**Uap1l1 (UDP-N-acetylhexosamine pyrophosphorylase-like protein 1), Cricetulus griseus [A0A3L7HDH6]**

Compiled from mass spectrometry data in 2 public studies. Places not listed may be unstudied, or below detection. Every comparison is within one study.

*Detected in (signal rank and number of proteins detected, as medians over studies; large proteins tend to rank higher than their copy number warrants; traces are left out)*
  V79 cells  #120 of 2200 (1 study)
  CHO cells  #370 of 1100 (1 study)

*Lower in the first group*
  CHO DP-12 cells in fed-batch suspension culture, day 6; concentrated feed (hyperosmolality) vs control medium addition, day 6: 1.8× (n=4)
  CHO DP-12 cells in fed-batch suspension culture, day 8; concentrated feed (hyperosmolality) vs control medium addition, day 8: 2.6× (n=4)